PF3D7_1465000, Cytochrome c oxidase subunit ApiCOX25, putative in Plasmodium falciparum

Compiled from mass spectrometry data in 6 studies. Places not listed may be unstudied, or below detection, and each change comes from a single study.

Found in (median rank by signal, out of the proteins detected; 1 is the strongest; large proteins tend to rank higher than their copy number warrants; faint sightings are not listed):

- stage V gametocytes | rank 650 of 2300 (1 study)
- gametocytes | rank 1100 of 4300 (1 study)
- cultured cells (Plasmodium falciparum with Homo sapiens) | rank 940 of 2500 (1 study)
- cultured cells | rank 1400 of 3800 (2 studies, 980 to 1900)
- asexual blood stage (Plasmodium falciparum with Homo sapiens) | rank 3000 of 5900 (1 study)

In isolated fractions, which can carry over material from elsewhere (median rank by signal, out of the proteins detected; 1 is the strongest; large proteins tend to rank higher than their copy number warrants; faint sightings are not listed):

- gametocytes, 35-45% sucrose fraction | rank 160 of 1700 (1 study)
- gametocytes, 45-60% sucrose fraction | rank 190 of 1700 (1 study)

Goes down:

- GD1 knockout vs wild type, day 5 — Plasmodium falciparum gametocytes in cultured human red blood cells — 1.8-fold (n=5)